## atp2b2 (Calcium-transporting ATPase), Danio rerio

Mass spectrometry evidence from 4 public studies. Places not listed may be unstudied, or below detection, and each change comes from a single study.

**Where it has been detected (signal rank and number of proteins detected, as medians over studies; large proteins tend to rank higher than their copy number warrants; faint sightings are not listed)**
- tectum and habenula [no. 340 of 720 (1 study)]
- larva [no. 1200 of 6000 (1 study)]
- telencephalon [no. 420 of 700 (1 study)]
- liver [no. 3000 of 5200 (1 study)]
- PAC2 cells [no. 3400 of 6400 (1 study)]